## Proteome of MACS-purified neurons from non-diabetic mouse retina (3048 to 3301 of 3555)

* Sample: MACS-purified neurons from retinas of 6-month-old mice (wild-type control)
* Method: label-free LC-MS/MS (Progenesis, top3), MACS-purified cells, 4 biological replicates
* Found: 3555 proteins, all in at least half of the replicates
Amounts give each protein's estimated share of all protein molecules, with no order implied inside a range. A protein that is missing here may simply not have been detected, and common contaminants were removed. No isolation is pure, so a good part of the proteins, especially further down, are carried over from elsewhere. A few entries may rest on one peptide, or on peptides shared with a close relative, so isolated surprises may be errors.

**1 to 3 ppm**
gene	name	matched_species
0610009B22RIK		
1110008F13RIK		
4931408C20RIK		
9030617O03RIK		
9030624J02RIK		
AARS2		
ACAA1A		
ACYP1		
ADCY8		
ADGRV1	Adgrv1	
ADSS		
ALG9		
AMT		
ANKRD46	Ankrd46	
ANXA11		
APBA1		
APOBEC2	Apobec2	
APOE		
ARHGAP44	Arhgap44	
ARID1A		
ARID4A		
ARSB		
ASUN		
ATG3		
ATL2		
B3GAT3		Parmotrema perforatum
BAX		
BCAT2		
BDH2		
BNIP1		
BNIP3L		
BPGM		
BRE		
C2CD3		
CACNB3	Cacnb3	
CALM3		
CARM1		
CASP3		
CCDC83		
CD151		
CDC5L		
CEP104		
CERS6		
CHID1		
CHMP4B		
CIAO1		
CNGA3		
CNOT11		
CNOT2		
COASY	Coasy	
COMMD2	Commd2	
CORO7		
COX17		
CPSF1		
CPSF2		
CSNK1G1		
CYP4F18		
DAP3		
DCAF10		
DHX30		
DHX38		
DHX8		
DMD		
DNMT3A		
EEFSEC	Eefsec	
EIF2A		
EIF2B1		
EIF2B3		
ELOVL2	Elovl2	
EML5		
ESYT1		
EXOC8		
EXOSC4	Exosc4	
FAM120B	Constitutive coactivator of peroxisome proliferator-activated receptor gamma	Phocoena sinus
Fam172a	F172A regulator	Pygoscelis papua
FAM50B		
FAM98C		
FBXL5		
FBXO7		
FKBP1A		
FLOT2		
FMNL2		
FSCN2		
GALE		
GALM		
GM10094		
GMDS		
GMPPA	Gmppa	
GOLIM4	Golim4	
GOSR1		
GOSR2		
GRM6		
GSTK1		
GSTO1		
HDAC1		
HDGFRP3	Hdgfrp3	
HEATR5B	Heatr5b	
HINT3		
HMGN3		
HOMER1	Homer1	
HOOK3		
IGBP1		
INTS6		
INTS7		
ITGB1		
IWS1		
KATNAL1	Katnal1	
KCNJ3		
KHSRP	Khsrp	
KIF3A		
KLHDC4	Klhdc4	
KLHL18		
KLK1B4		
L3HYPDH	L3hypdh	
LBR		
LETMD1	Letmd1	
LMBRD1	Lmbrd1	
LPIN1		
LRRC40		
LSAMP	Lsamp	
LSM6		
LSM8		
LYPLAL1	Lyplal1	
MANF		
MAP1A		
MAP6		
MBLAC2	Mblac2	
ME3		
METTL3	Mettl3	
MMS19		
MRPL37		
MRPL47		
MSH6		
MT-ATP6		
MVD		
NASP		
NCBP2		
NELFCD	Nelfcd	
NOP58		
NOS1		
NUDT16L1		
NUP160		
OGFR		
OPTN		
OTX2		
PAPOLA	Papola	
PATZ1		
PBRM1		
PCID2		
PDPR		
PFDN5		
PGAP1		
PHYHIP	Phyhip	
PICALM	Picalm	
PIGB		
PIK3C2A		
PIK3CA		
PISD		
PLCL2		
PLD3		
POLR2E		
POLR3C		
POMGNT1	Pomgnt1	
PORCN	Porcn	
PPEF2		
PPIL4		
PPP1CC		
PPP6R2		
PRKAR1B	Prkar1b	
PROX1		
PRPF38B		
PTCD2		
PTPN2		
PTPRN2	Ptprn2	
PVRL1		
PXK		
QSOX2		
RAB22A		
RAB23		
RAB3GAP2		
RABL6		
RBBP5		
RCL1		
RIMS1		
RNF123		
RP1		
RPL36AL		
RPL38		
RXRB		
SCAMP2	Scamp2	
SCAMP4	Scamp4	
SCFD2		
SEC14L1		
SEC23B		
SEC24A		
SERPINB9	Serpinb9	
SFR1		
SIN3A		
SLC11A2		
SLC18A2		
SLC29A2		
SLC30A3		
SLC6A7		
SMARCA4	Smarca4	
SMIM12		
SMIM8		
SMYD5		
SNRPF	Snrpf	
SNX2		
SNX25		
SRP19		
SRSF11		
STK39		
STRIP1	Strip1	
STX8		
SULT4A1		
SYMPK	Sympk	
SYNJ2BP		
TACR1		
TBC1D8B		
TBCC		
TBL1X		
TBP		
TBPL1		
TIMM22		
TMED3		
TMED5		
TMEM120A	Transmembrane protein 120A	Canis lupus
TMEM160	Transmembrane protein 160	Aotus nancymaae
TMEM161B	Transmembrane protein 161B	Phocoena sinus
TMEM19		
TMEM237	Transmembrane protein 237 isoform X2	Carlito syrichta
TMEM87B		
TOE1		
TPM4		
TPR		
TPRKB	Tprkb	
TRIM33		
TUBGCP3	Tubgcp3	
TXNDC12	Txndc12	
TXNDC5	Txndc5	
U2AF1		
UBA5		
UBXN6		
UPK3BL		
USP15		
USP4		
VPRBP	Vprbp	
VPS18		
VPS33B		
WDR37		
WDR45		
WDR92		
XYLB		